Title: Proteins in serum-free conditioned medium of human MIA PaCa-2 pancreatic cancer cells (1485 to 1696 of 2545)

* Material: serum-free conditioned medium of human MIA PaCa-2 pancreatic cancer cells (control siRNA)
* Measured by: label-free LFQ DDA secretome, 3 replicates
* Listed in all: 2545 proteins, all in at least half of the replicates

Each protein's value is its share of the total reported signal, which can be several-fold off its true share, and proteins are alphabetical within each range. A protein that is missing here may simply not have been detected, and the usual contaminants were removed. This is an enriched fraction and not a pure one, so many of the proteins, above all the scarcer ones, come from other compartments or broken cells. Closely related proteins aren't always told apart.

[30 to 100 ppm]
gene,protein name,usual location
ASPSCR1,Tether containing UBX domain for GLUT4,endomembrane system and endoplasmic reticulum
BAG6,Large proline-rich protein BAG6,cytoplasm and cytosol
CCNB1,G2/mitotic-specific cyclin-B1,cytoplasm and nucleus
CHID1,Chitinase domain-containing protein 1,secreted and lysosome
COPS7B,COP9 signalosome complex subunit 7b,cytoplasm and nucleus
CPSF6,Cleavage and polyadenylation specificity factor subunit 6,nucleus and nucleoplasm
CREG1,Protein CREG1,secreted
CSTF2,Cleavage stimulation factor subunit 2,nucleus
CXCL3,C-X-C motif chemokine 3,secreted
DAP,Death-associated protein 1,
DIS3,Exosome complex exonuclease RRP44,cytoplasm and nucleus
ECPAS,Proteasome adapter and scaffold protein ECM29,endoplasmic reticulum and endosome
EPS15L1,Epidermal growth factor receptor substrate 15-like 1,cell membrane and nucleus
GALNT1,Polypeptide N-acetylgalactosaminyltransferase 1,Golgi and secreted
GALNT10,Polypeptide N-acetylgalactosaminyltransferase 10,Golgi
GMPR2,GMP reductase 2,
GORASP2,Golgi reassembly-stacking protein 2,Golgi and endoplasmic reticulum
HMBS,Porphobilinogen deaminase,cytoplasm and cytosol
HTATSF1,17S U2 SnRNP complex component HTATSF1,nucleus and chromosome
IGBP1,Immunoglobulin-binding protein 1,cytoplasm
IGF2BP2,Insulin-like growth factor 2 mRNA-binding protein 2,nucleus and cytoplasm
KIAA0319L,Dyslexia-associated protein KIAA0319-like protein,cytoplasmic granule membrane and Golgi
LSM1,U6 snRNA-associated Sm-like protein LSm1,cytoplasm and p-body
MAN2B1,Lysosomal alpha-mannosidase,lysosome
MAN2B2,Epididymis-specific alpha-mannosidase,secreted
NAGLU,Alpha-N-acetylglucosaminidase,lysosome
NDE1,Nuclear distribution protein nudE homolog 1,cytoplasm and cytoskeleton
NMT1,Glycylpeptide N-tetradecanoyltransferase 1,cytoplasm and cytosol
OSMR,Oncostatin-M-specific receptor subunit beta,membrane
PAIP1,Polyadenylate-binding protein-interacting protein 1,cytoplasm
PPIL4,Peptidyl-prolyl cis-trans isomerase-like 4,nucleus
PPP1R18,Phostensin,cytoplasm and cytoskeleton
PPP4C,Serine/threonine-protein phosphatase 4 catalytic subunit,cytoplasm and nucleus
PRP4K,Serine/threonine-protein kinase PRP4 homolog,nucleus and chromosome
PRPSAP2,Phosphoribosyl pyrophosphate synthase-associated protein 2,
PRRC2A,Protein PRRC2A,cytoplasm and nucleus
RPGRIP1,X-linked retinitis pigmentosa GTPase regulator-interacting protein 1,cell projection and cilium
SAFB2,Scaffold attachment factor B2,cytoplasm and nucleus
SEPTIN10,Septin-10,cytoplasm and cytoskeleton
SNX5,Sorting nexin-5,endosome and early endosome
SRSF4,Serine/arginine-rich splicing factor 4,nucleus
SRXN1,Sulfiredoxin-1,cytoplasm
SYMPK,Symplekin,cytoplasm and cytoskeleton
TOMM34,Mitochondrial import receptor subunit TOM34,cytoplasm and mitochondrion
UBE2G1,Ubiquitin-conjugating enzyme E2 G1,
UBE2O,(E3-independent) E2 ubiquitin-conjugating enzyme,cytoplasm and nucleus
UCK2,Uridine-cytidine kinase 2,
YTHDF2,YTH domain-containing family protein 2,cytoplasm and cytosol
ZNF326,DBIRD complex subunit ZNF326,nucleus

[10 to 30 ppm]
gene,name,usual location
AASDHPPT,L-aminoadipate-semialdehyde dehydrogenase-phosphopantetheinyl transferase,cytoplasm and cytosol
ABCF2,ATP-binding cassette sub-family F member 2,
ACAA2,"3-ketoacyl-CoA thiolase, mitochondrial",mitochondrion
ACAT1,"Acetyl-CoA acetyltransferase, mitochondrial",mitochondrion
AGA,N(4)-(beta-N-acetylglucosaminyl)-L-asparaginase,lysosome
AIMP2,Aminoacyl tRNA synthase complex-interacting multifunctional protein 2,cytoplasm and cytosol
AIP,AH receptor-interacting protein,cytoplasm
ALDOC,Fructose-bisphosphate aldolase C,
ANKFY1,Rabankyrin-5,cytoplasm and endosome membrane
APLP1,Amyloid beta precursor like protein 1,cell membrane and cytoplasm
ARIH2,E3 ubiquitin-protein ligase ARIH2,nucleus and cytoplasm
ARPP19,cAMP-regulated phosphoprotein 19,cytoplasm
ATP5F1A,"ATP synthase F(1) complex subunit alpha, mitochondrial",mitochondrion and cell membrane
ATP6V1G1,V-type proton ATPase subunit G 1,apical cell membrane
ATXN10,Ataxin-10,cytoplasm and perinuclear region
B4GALT4,"Beta-1,4-galactosyltransferase 4",Golgi and secreted
BACC1,BPTF-associated chromatin complex component 1,nucleus
BAX,Apoptosis regulator BAX,mitochondrion and cytoplasm
BCAS2,Pre-mRNA-splicing factor SPF27,nucleus and nucleolus
C11orf68,UPF0696 protein C11orf68,
C12orf57,Protein C10,cytoplasm
CAP2,Adenylyl cyclase-associated protein 2,cell membrane
CCAR1,Cell division cycle and apoptosis regulator protein 1,cytoplasm and perinuclear region
CCDC22,Coiled-coil domain-containing protein 22,endosome and cytoplasm
CD99,CD99 antigen,membrane
CDCP1,CUB domain-containing protein 1,cell membrane and secreted
CDH5,Cadherin-5,cell junction and adherens junction
CKS2,Cyclin-dependent kinases regulatory subunit 2,
CLINT1,Clathrin interactor 1,cytoplasm and perinuclear region
COPS8,COP9 signalosome complex subunit 8,cytoplasm and nucleus
COX4I1,"Cytochrome c oxidase subunit 4 isoform 1, mitochondrial",mitochondrion
CPOX,"Oxygen-dependent coproporphyrinogen-III oxidase, mitochondrial",mitochondrion
CPSF3,Cleavage and polyadenylation specificity factor subunit 3,nucleus
CTNNA1,Catenin alpha-1,cytoplasm and cytoskeleton
CUL4B,Cullin-4B,cytoplasm and nucleus
CWC27,Spliceosome-associated protein CWC27 homolog,nucleus
CYFIP1,Cytoplasmic FMR1-interacting protein 1,cytoplasm and perinuclear region
DCTD,Deoxycytidylate deaminase,
DCUN1D1,DCN1-like protein 1,nucleus and cytoplasm
DDI2,Protein DDI1 homolog 2,cytoplasm and cytosol
DDX23,Probable ATP-dependent RNA helicase DDX23,nucleus and chromosome
DHPS,Deoxyhypusine synthase,
DHX38,Pre-mRNA-splicing factor ATP-dependent RNA helicase PRP16,nucleus
DNER,Delta and Notch-like epidermal growth factor-related receptor,cell membrane
DYNC1LI1,Cytoplasmic dynein 1 light intermediate chain 1,cytoplasm and chromosome
EBNA1BP2,Probable rRNA-processing protein EBP2,nucleus and nucleolus
EDC4,Enhancer of mRNA-decapping protein 4,cytoplasm and p-body
EGFL7,Epidermal growth factor-like protein 7,secreted and extracellular space
EGFR,Epidermal growth factor receptor,cell membrane and endoplasmic reticulum
EIF2AK2,"Interferon-induced, double-stranded RNA-activated protein kinase",cytoplasm and nucleus
EIF2B2,Translation initiation factor eIF2B subunit beta,cytoplasm and cytosol
EIF4G2,Eukaryotic translation initiation factor 4 gamma 2,
EPS15,Epidermal growth factor receptor substrate 15,cytoplasm and cell membrane
ERC1,ELKS/Rab6-interacting/CAST family member 1,cytoplasm and cytoskeleton
ESYT1,Extended synaptotagmin-1,endoplasmic reticulum and cell membrane
ETFB,Electron transfer flavoprotein subunit beta,mitochondrion
EXOSC4,Exosome complex component RRP41,cytoplasm and nucleus
EXOSC6,Exosome complex component MTR3,cytoplasm and nucleus
EXOSC8,Exosome complex component RRP43,cytoplasm and nucleus
FAH,Fumarylacetoacetase,
FBXO2,F-box only protein 2,cytoplasm and microsome membrane
FKBP2,Peptidyl-prolyl cis-trans isomerase FKBP2,endoplasmic reticulum
FNTA,Protein farnesyltransferase/geranylgeranyltransferase type-1 subunit alpha,
FUBP3,Far upstream element-binding protein 3,nucleus
GID8,Glucose-induced degradation protein 8 homolog,cytoplasm and nucleus
GINS4,DNA replication complex GINS protein SLD5,nucleus and chromosome
GNAI2/GNAI1,Guanine nucleotide-binding protein G(i) subunit alpha-2,cytoplasm and cytoskeleton
GPKOW,G-patch domain and KOW motifs-containing protein,nucleus
GTF2F1,General transcription factor IIF subunit 1,nucleus
HAGH,"Hydroxyacylglutathione hydrolase, mitochondrial",mitochondrion and cytoplasm
HBS1L,HBS1-like protein,cytoplasm
HEBP2,Heme-binding protein 2,cytoplasm and mitochondrion
HK1,Hexokinase-1,mitochondrion and cytoplasm
HMGCS1,"Hydroxymethylglutaryl-CoA synthase, cytoplasmic",cytoplasm
IDI1,Isopentenyl-diphosphate Delta-isomerase 1,peroxisome
IGFBP3,Insulin-like growth factor-binding protein 3,secreted and nucleus
IL27RA,Interleukin-27 receptor subunit alpha,membrane
IRF3,Interferon regulatory factor 3,cytoplasm and nucleus
ISOC1,Isochorismatase domain-containing protein 1,
KIFBP,KIF-binding protein,cytoplasm and cytoskeleton
KPNA6/KPNA5,Importin subunit alpha-7,
LPP,Lipoma-preferred partner,nucleus and cytoplasm
LYPLA2,Acyl-protein thioesterase 2,cytoplasm
MAP7D1,MAP7 domain-containing protein 1,cytoplasm and cytoskeleton
MARCKSL1,MARCKS-related protein,cytoplasm and cytoskeleton
MENT,Protein MENT,secreted
MRPL12,Large ribosomal subunit protein bL12m,mitochondrion
MTA2,Metastasis-associated protein MTA2,nucleus
MYG1,MYG1 exonuclease,nucleus and nucleoplasm
NAGA,Alpha-N-acetylgalactosaminidase,lysosome
NOG,Noggin,secreted
NPEPL1,Probable aminopeptidase NPEPL1,
NSF,Vesicle-fusing ATPase,cytoplasm
NUP62,Nuclear pore glycoprotein p62,nucleus and nuclear pore complex
OGA,Protein O-GlcNAcase,nucleus and cytoplasm
PDGFA,Platelet-derived growth factor subunit A,secreted
PGM1,Phosphoglucomutase-1,cytoplasm
PGP,Glycerol-3-phosphate phosphatase,
PITHD1,PITH domain-containing protein 1,cytoplasm
PLXNB2,Plexin-B2,cell membrane
POLR1C,DNA-directed RNA polymerases I and III subunit RPAC1,nucleus and nucleolus
POLR1G,DNA-directed RNA polymerase I subunit RPA34,nucleus and nucleolus
POLR2E,"DNA-directed RNA polymerases I, II, and III subunit RPABC1",nucleus and nucleolus
POR,NADPH--cytochrome P450 reductase,endoplasmic reticulum
PPIL3,Peptidyl-prolyl cis-trans isomerase-like 3,
PPP1CB,Serine/threonine-protein phosphatase PP1-beta catalytic subunit,cytoplasm and nucleus
PPP6C,Serine/threonine-protein phosphatase 6 catalytic subunit,mitochondrion and cytoplasm
PRPF39,Pre-mRNA-processing factor 39,nucleus
PYCR3,Pyrroline-5-carboxylate reductase 3,cytoplasm
PYM1,Partner of Y14 and mago,cytoplasm and nucleus
RABEP1,Rab GTPase-binding effector protein 1,cytoplasm and early endosome
RBM14,RNA-binding protein 14,nucleus and nucleolus
RIOX2,Ribosomal oxygenase 2,nucleus and nucleolus
RPAP3,RNA polymerase II-associated protein 3,
RPL14,Large ribosomal subunit protein eL14,cytoplasm
RPL24,Large ribosomal subunit protein eL24,cytoplasm
RPL26L1,Ribosomal protein uL24-like,
RPL37A,Large ribosomal subunit protein eL43,cytoplasm
RPS10/RPS10P5,Small ribosomal subunit protein eS10,cytoplasm and nucleus
RPS13,Small ribosomal subunit protein uS15,cytoplasm and nucleus
SART3,"Spliceosome associated factor 3, U4/U6 recycling protein",nucleus and nucleoplasm
SDHA,"Succinate dehydrogenase [ubiquinone] flavoprotein subunit, mitochondrial",mitochondrion
SEC23B,Protein transport protein Sec23B,cytoplasmic vesicle and copii-coated vesicle membrane
SEC24A,Protein transport protein Sec24A,cytoplasmic vesicle and copii-coated vesicle membrane
SEC24C,Protein transport protein Sec24C,cytoplasmic vesicle and copii-coated vesicle membrane
SEC31A,Protein transport protein Sec31A,cytoplasm and cytoplasmic vesicle
SEPTIN8,Septin-8,cytoplasm and cytoskeleton
SF3B4,Splicing factor 3B subunit 4,nucleus
SLC38A2,Sodium-coupled neutral amino acid symporter 2,cell membrane
SLC7A5,Large neutral amino acids transporter small subunit 1,apical cell membrane and cell membrane
SLTM,SAFB-like transcription modulator,nucleus
SMYD5,Protein-lysine N-trimethyltransferase SMYD5,cytoplasm
SNRNP40,U5 small nuclear ribonucleoprotein 40 kDa protein,nucleus
SNX1,Sorting nexin-1,endosome membrane and Golgi
SON,Protein SON,nucleus
SORBS3,Vinexin,cell junction and cytoplasm
STUB1,E3 ubiquitin-protein ligase CHIP,cytoplasm and nucleus
TAX1BP3,Tax1-binding protein 3,cytoplasm and nucleus
TBCD,Tubulin-specific chaperone D,cell junction and tight junction
TGFBR3,Transforming growth factor beta receptor type 3,cell membrane and secreted
TIMM13,Mitochondrial import inner membrane translocase subunit Tim13,mitochondrion
TK1,"Thymidine kinase, cytosolic",cytoplasm
TOP1,DNA topoisomerase 1,nucleus and nucleolus
TOR1AIP1,Torsin-1A-interacting protein 1,nucleus
TP53BP1,TP53-binding protein 1,nucleus and chromosome
TRA2A,Transformer-2 protein homolog alpha,nucleus
TRMT6,tRNA (adenine(58)-N(1))-methyltransferase non-catalytic subunit TRM6,nucleus
TSPAN4,Tetraspanin-4,cell membrane
TXLNG,Gamma-taxilin,nucleus and cytoplasm
UBE2A,Ubiquitin-conjugating enzyme E2 A,late endosome and lysosome
UBE2Z,Ubiquitin-conjugating enzyme E2 Z,cytoplasm and nucleus
UBQLN4,Ubiquilin-4,nucleus and cytoplasm
UGGT1,UDP-glucose:glycoprotein glucosyltransferase 1,endoplasmic reticulum
UHRF1,E3 ubiquitin-protein ligase UHRF1,nucleus
USP11,Ubiquitin carboxyl-terminal hydrolase 11,nucleus and cytoplasm
USP15,Ubiquitin carboxyl-terminal hydrolase 15,cytoplasm and nucleus
VAPB,Vesicle-associated membrane protein-associated protein B/C,endoplasmic reticulum
VAT1,Synaptic vesicle membrane protein VAT-1 homolog,cytoplasm and mitochondrion
VNN1,Pantetheinase,cell membrane
WDR43,WD repeat-containing protein 43,nucleus and nucleolus
WTAP,Pre-mRNA-splicing regulator WTAP,nucleus and nucleoplasm
ZC3H14,Zinc finger CCCH domain-containing protein 14,nucleus and cytoplasm
ZNRD2,Protein ZNRD2,cytoplasm